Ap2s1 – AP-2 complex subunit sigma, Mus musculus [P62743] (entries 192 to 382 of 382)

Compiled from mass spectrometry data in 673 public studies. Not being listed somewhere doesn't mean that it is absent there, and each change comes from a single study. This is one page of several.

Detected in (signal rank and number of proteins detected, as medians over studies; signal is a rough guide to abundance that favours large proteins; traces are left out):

preMegE bone marrow progenitors [rank 1800 of 4200 (1 study)]
lung neutrophils [rank 1800 of 4000 (2 studies, 1600 to 1900)]
EpH4 cells [rank 1200 of 1800 (1 study)]
oocytes and preimplantation embryos [rank 1400 of 2600 (1 study)]
stomach [rank 2500 of 7700 (3 studies, 540 to 2700)]
forebrain [rank 1900 of 4700 (2 studies, 1200 to 2700)]
CGR8 cells [rank 2200 of 6000 (1 study)]
3T3-L1 adipocytes [rank 1600 of 3000 (1 study)]
preCFU-E bone marrow progenitors [rank 1900 of 4400 (1 study)]
NCU10K cells [rank 1700 of 3600 (1 study)]
embryo head [rank 2500 of 7400 (1 study)]
colon [rank 1800 of 3900 (9 studies, middle half 1600 to 2000)]
Y1 cells [rank 1700 of 3400 (1 study)]
bEnd.3 cells [rank 2100 of 5300 (2 studies, 1300 to 3000)]
N9 microglia [rank 2300 of 6300 (1 study)]
sperm [rank 1900 of 4200 (3 studies, 1800 to 3000)]
round spermatids [rank 2300 of 6100 (2 studies, 1700 to 2900)]
distal colon [rank 2300 of 6000 (1 study)]
primary myoblasts [rank 2100 of 5000 (2 studies, 1800 to 2500)]
bone marrow-derived dendritic cells [rank 1600 of 2900 (2 studies, 1300 to 2000)]
embryonic stem cells [rank 2200 of 5000 (22 studies, middle half 1300 to 3100)]
cortical cultures [rank 2000 of 4200 (1 study)]
calvaria [rank 2100 of 4600 (1 study)]
activated splenocytes [rank 2200 of 5000 (1 study)]
proximal colon [rank 2400 of 5900 (1 study)]
left atrium [rank 2300 of 5300 (2 studies, 940 to 3600)]
B16-F10 cells [rank 2700 of 7400 (1 study)]
right ventricle [rank 2200 of 4900 (1 study)]
right atrium [rank 2300 of 5500 (2 studies, 1100 to 3500)]
sublingual gland [rank 2000 of 3900 (1 study)]
neural stem cells [rank 2000 of 4000 (3 studies, 710 to 2600)]
bone marrow neutrophils [rank 2000 of 4000 (3 studies, 940 to 2100)]
RAW264.7 cells [rank 2300 of 5300 (3 studies, 900 to 4300)]
submandibular gland [rank 2000 of 3900 (1 study)]
astrocytes [rank 2700 of 6800 (2 studies, 1400 to 3900)]
large intestine [rank 2800 of 7300 (1 study)]
MIN6 cells [rank 2400 of 5600 (2 studies, 1300 to 3500)]
intestinal epithelial cells [rank 2800 of 7300 (1 study)]
AML cells [rank 2500 of 5600 (1 study)]
osteoclasts [rank 1900 of 3400 (1 study)]
reprogrammed hepatocytes [rank 2100 of 3800 (1 study)]
cardiomyocytes [rank 2600 of 5800 (2 studies, 1200 to 4000)]
bone marrow monocytes [rank 2200 of 4100 (1 study)]
cortical GFP-negative cells [rank 2100 of 3900 (2 studies, 1600 to 2700)]
Pfa1 embryonic fibroblasts [rank 1800 of 2800 (1 study)]
heart left ventricle [rank 2500 of 5000 (3 studies, 1300 to 3200)]
gastric epithelial cells [rank 2300 of 4400 (1 study)]
kidney medullary cells [rank 2300 of 4200 (1 study)]
gastruloids [rank 2500 of 5000 (1 study)]
bone marrow pro/pre-B cells [rank 2300 of 4200 (1 study)]
spinal cord stem cell cultures [rank 2500 of 4900 (1 study)]
T-cell blasts [rank 2300 of 4100 (1 study)]
MutuDC cells [rank 2900 of 6400 (1 study)]
spleen T cells [rank 2200 of 3300 (1 study)]
skin fibroblasts [rank 2800 of 5400 (1 study)]
blood progenitor cells [rank 3400 of 8300 (1 study)]
colon epithelial cells [rank 2900 of 5800 (4 studies, 1800 to 4100)]
B16 cells [rank 2800 of 5600 (1 study)]
spinal cord neural stem cells [rank 2800 of 5400 (1 study)]
forepaw [rank 2300 of 3500 (1 study)]
cytotoxic T cells [rank 3200 of 6600 (5 studies, 2100 to 3500)]
CLU177 cells [rank 2500 of 4100 (1 study)]
immortalized bone marrow-derived macrophages [rank 2900 of 5400 (2 studies, 1800 to 3900)]
J774A.1 cells [rank 3100 of 5900 (1 study)]
activated B cells [rank 3600 of 7800 (2 studies, 3200 to 3900)]
Ba/F3 cells [rank 3000 of 5300 (2 studies, 2600 to 3300)]
LLC cells [rank 3000 of 5500 (1 study)]
Th17 cells [rank 2800 of 4600 (2 studies, 2100 to 3500)]
blood basophils [rank 2500 of 3700 (1 study)]
Hoxb8-derived neutrophils [rank 2600 of 3900 (1 study)]
peritoneal exudate cells [rank 2900 of 4700 (1 study)]
lung adenocarcinoma cells [rank 3100 of 5500 (1 study)]
B cells [rank 3400 of 6500 (3 studies, 1200 to 3900)]
alveolar type 2 cells [rank 2600 of 3700 (1 study)]
Pfa1 cells [rank 2700 of 4100 (1 study)]
retinal progenitor cells [rank 3000 of 4700 (1 study)]
activated CD4+ T cells [rank 2900 of 4400 (1 study)]
ML-1 cells [rank 3700 of 7000 (1 study)]
peritoneal mast cells [rank 3100 of 4700 (1 study)]
mast cells [rank 3800 of 6600 (1 study)]
BMA3.1A7 cells [rank 3500 of 5500 (1 study)]
E0771 cells [rank 3700 of 6000 (1 study)]
LM3 cells [rank 3800 of 5800 (1 study)]
colon epithelium (Mus musculus with Citrobacter rodentium) [rank 4100 of 6300 (1 study)]
lymph node T cells [rank 4600 of 7000 (1 study)]

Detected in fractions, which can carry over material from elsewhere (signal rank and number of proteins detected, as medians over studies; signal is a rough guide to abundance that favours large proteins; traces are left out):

cortical neuron neurites, neurites [rank 140 of 4500 (1 study)]
small intestinal epithelial cells, membranes [rank 170 of 6400 (1 study)]
mesothelial cells, membranes [rank 180 of 6000 (1 study)]
cerebral cortex, synaptic fraction [rank 95 of 1700 (1 study)]
hippocampus, cytosol [rank 230 of 7800 (1 study)]
cortical neuron soma, soma [rank 200 of 5800 (1 study)]
cerebral cortex, cytosol [rank 280 of 8200 (1 study)]
brain microvessels, microvascular fragments [rank 300 of 9100 (1 study)]
hippocampus, P2 membrane fraction [rank 220 of 2900 (1 study)]
hepatic stellate cells, membranes [rank 260 of 3900 (1 study)]
brain, extracellular vesicles [rank 180 of 1700 (4 studies, 130 to 520)]
striatum, synaptosomes [rank 400 of 7800 (1 study)]
hippocampus, synaptosomes [rank 360 of 4800 (5 studies, 190 to 610)]
cortical neurons, membranes [rank 240 of 1900 (1 study)]
striatum, synaptic membranes [rank 300 of 2700 (2 studies, 120 to 480)]
cerebral cortex, synaptosomes [rank 520 of 6400 (2 studies, 330 to 720)]
small intestinal epithelial cells, cytosol [rank 460 of 4900 (1 study)]
striatum, extracellular vesicles [rank 200 of 790 (1 study)]
synaptosomes [rank 420 of 3000 (1 study)]
retina, membranes [rank 530 of 4200 (1 study)]
cerebral cortex, synaptic membranes [rank 270 of 1100 (1 study)]
brain, membranes [rank 510 of 3400 (3 studies, 290 to 1200)]
brain and spinal cord, myelin [rank 590 of 4400 (1 study)]
hippocampus, soluble fraction [rank 350 of 1500 (1 study)]
lung, nuclear extract [rank 850 of 7400 (1 study)]
striatum synaptosomes, synaptosomes [rank 500 of 2500 (1 study)]
SCLC cells, extracellular vesicles [rank 480 of 2300 (1 study)]
brain, synaptosomes [rank 430 of 1800 (1 study)]
hepatic stellate cells, cytosol [rank 580 of 3100 (1 study)]
GT1-7 cells, mitochondria [rank 620 of 3400 (1 study)]
cerebral cortex, synaptoneurosomes [rank 1000 of 8600 (1 study)]
pluripotent stem cells, chromatin [rank 860 of 5600 (1 study)]
inferior colliculus, synaptosome-enriched P2 fraction [rank 800 of 4700 (1 study)]
gonadal white adipocytes, culture medium [rank 980 of 6900 (1 study)]
bone marrow, membranes [rank 1100 of 8500 (1 study)]
brain, mitochondria [rank 620 of 2500 (2 studies, 400 to 840)]
mesothelial cells, cytosol [rank 820 of 4200 (1 study)]
heart, membranes [rank 660 of 2700 (1 study)]
cancer-associated fibroblasts, culture medium [rank 760 of 3400 (1 study)]
E0771 LM2 cells, plasma membrane [rank 770 of 3300 (1 study)]
prefrontal cortex, synaptic membranes [rank 750 of 3100 (1 study)]
cerebellum, synaptic membranes [rank 780 of 3000 (1 study)]
hippocampus, synaptic membranes [rank 770 of 2900 (1 study)]
brain, pericentric heterochromatin [rank 770 of 2800 (1 study)]
brown adipocytes, mitochondria [rank 820 of 3200 (1 study)]
lung, extracellular vesicles [rank 880 of 3600 (1 study)]
spinal cord, insoluble fraction [rank 910 of 3800 (1 study)]
tail tendon, soluble fraction [rank 760 of 2600 (1 study)]
brain, synaptoneurosomes [rank 990 of 4300 (1 study)]
bone marrow neutrophils, neutrophil extracellular traps [rank 1000 of 4600 (1 study)]
C2C12 cells, nucleus [rank 1200 of 5800 (1 study)]
bone marrow neutrophils, neutrophil extracellular traps (Mus musculus with SFTS virus) [rank 1000 of 4200 (1 study)]
J774 macrophages, light membranes [rank 910 of 3100 (1 study)]
GT1-7 cells, light organelle pellet [rank 980 of 3500 (1 study)]
liver, nuclear extract [rank 1400 of 6500 (1 study)]
stem cells, chromatin [rank 1300 of 4300 (1 study)]
brain endothelial cells, extracellular vesicles [rank 1500 of 4900 (1 study)]
kidney, nuclear extract [rank 1800 of 7200 (1 study)]
liver, cytoplasm [rank 1900 of 6600 (1 study)]
embryonic stem cells, nucleus [rank 2000 of 6700 (1 study)]
bone marrow, cytoplasm [rank 2100 of 7300 (1 study)]

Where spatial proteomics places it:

actin-binding proteins (UniProt gives cell membrane and membrane) [cortical neurons]
plasma membrane [liver]

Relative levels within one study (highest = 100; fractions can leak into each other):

telencephalon 100, cerebellum 70, heart 46, spleen 36, down to skeletal muscle 32
brain 100, kidney 34, liver 33
brain 100, kidney 37, liver 33
brain 100, lung 33, subcutaneous white adipose tissue 23, spleen 22, down to heart 7
dorsal spinal cord 100, sciatic nerve 39, dorsal root ganglion 34, paw skin 20
fractions of 4T1 cells: motile vesicles 100, blebbisomes 71, 2800 g pellet 35, large extracellular vesicles 31, down to small extracellular vesicles 20

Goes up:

activated vs naive [primary B cells from mouse lymph nodes]: 1.7× (n=3)
4 weeks vs 1 week of age [brain of C57BL/6J mice]: 1.8× (n=9)
postnatal day 1 vs embryonic day 15.5, wild type [whole lenses of postnatal day 1 C57BL/6J mice vs whole lenses of embryonic day 15.5 C57BL/6J mice]: 1.3× (n=3)
postnatal day 30 vs postnatal day 1, wild type [whole lenses of postnatal day 30 C57BL/6J mice vs whole lenses of postnatal day 1 C57BL/6J mice]: 1.4× (n=3)
IgE, IL-4 and IL-33 vs untreated [cultured primary mouse mast cells]: 1.8× (n=4)
APP NL-G-F knock-in vs wild type, 12 months old [CD11b-positive microglia isolated from cerebrum of mice]: 1.6× (n=3)

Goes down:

mTOR inhibitor (24 h) vs untreated [mouse E14 embryonic stem cells]: 2× (n=3)
LPS (24 h) vs untreated [immortalized mouse macrophages (wild type)]: 1.6× (n=3)
glutamatergic neuron-specific Fbxo7 knockout vs wild type [synaptic membrane fraction from striatum of mice]: 1.8× (n=3)

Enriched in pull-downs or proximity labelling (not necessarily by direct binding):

astrocyte TurboID endfoot pull-down vs tdTomato control pull-down, both PBS-injected [streptavidin pull-downs of biotinylated proteins from isolated cortical blood vessels of adult mice with astrocyte-specific AAV expression]: 2.5× (n=3)
astrocyte TurboID endfoot pull-down vs tdTomato control pull-down, both LPS-injected [streptavidin pull-downs of biotinylated proteins from isolated cortical blood vessels of adult mice with astrocyte-specific AAV expression]: 3.7× (n=3)
FLAG-C18ORF25 pull-down vs FLAG-GFP alone, basal state [anti-FLAG pull-downs from mouse C2C12 myotubes expressing FLAG-C18ORF25 vs anti-FLAG pull-downs from mouse C2C12 myotubes expressing FLAG-GFP]: 3.1× (n=4)
FLAG-REPS1 pull-down vs FLAG-control pull-down [anti-FLAG pull-downs from differentiated mouse C2C12 myotubes]: 2.9× (n=6)
AP-2 alpha immunoprecipitation vs control IgG immunoprecipitation [anti-AP-2 alpha and control IgG immunoprecipitates from cerebellum of 8-week-old wild-type mice]: 17× (n=4)
Myc-BirA*-TRIM67 deltaRING pull-down vs Myc-BirA* alone [streptavidin pull-downs of biotinylated proteins from cultured mouse embryonic cortical neurons]: 2× (n=2)
Klf2 pull-down vs control pull-down [nuclear extracts of mouse embryonic stem cells incubated with beads]: 3× (n=2, technical repeats)
FLAG-Eif4a2 isoform 1 pull-down vs empty FLAG vector [anti-FLAG pull-downs from Eif4a2-knockout mouse embryonic stem cells]: quantified only in Eif4a2 iso1 (n=3)
EU-labelled vs no-EU control, 6 h of NANOG degradation [EU-RNA click-chemistry pull-downs from mouse embryonic stem cells]: quantified only in EU 6 h (n=3)
PSD95-FLAG pull-down vs no-FLAG control [anti-FLAG pull-downs from hippocampus of P150 mice]: quantified only in P150 hippocampus WT (n=3)
HA-Nur77 pull-down vs GFP control pull-down, without LPS [anti-HA RIME pull-downs from formaldehyde-crosslinked mouse RAW264.7 macrophages with doxycycline-inducible expression]: quantified only in HA-Nur77 (n=4)
wild-type Cplx4 peptide pull-down vs SNARE-binding-deficient mutant Cplx4 peptide pull-down [Cplx4 peptide affinity purifications from detergent extracts of adult mouse retina]: 2.3× (n=6, technical repeats)

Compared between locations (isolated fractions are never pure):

MoVes vs small EVs [extracellular vesicles from mouse 4T1 breast cancer cells]: 5.4× higher (n=3)
MoVes vs large EVs [extracellular vesicles from mouse 4T1 breast cancer cells]: 2.8× higher (n=3)
brain capillary fraction vs whole brain lysate [Mus musculus]: 2.9× lower (n=4)
isolated brain endothelial cells vs full brain tissue [Mus musculus]: 2.7× lower (n=4)
dorsal spinal cord vs dorsal root ganglia [Mus musculus]: 2.8× higher (n=6)
kidney vs brain [Mus musculus]: 3× lower (n=2)
kidney vs brain [Mus musculus]: 2.7× lower (n=2)
kidney vs liver, ZT7 [Mus musculus nuclear extract]: 2.1× lower (n=3)
liver vs brain [Mus musculus]: 3× lower (n=2)
nucleus vs whole cell input [mouse neural stem cells]: 1.9× higher (n=4)
nucleus vs cytosol [mouse neural stem cells]: 1.9× higher (n=4)
right atrium vs right ventricle [heart tissue of mice]: 2.2× higher (n=3)
TIS vs parental cell lysate [Mus musculus T-cell blasts]: 3.3× higher (n=3)
exosomes vs parental cell lysate [Mus musculus T-cell blasts]: 3.4× higher (n=3)
telencephalon vs cerebellum [Mus musculus]: 1.3× higher (n=4)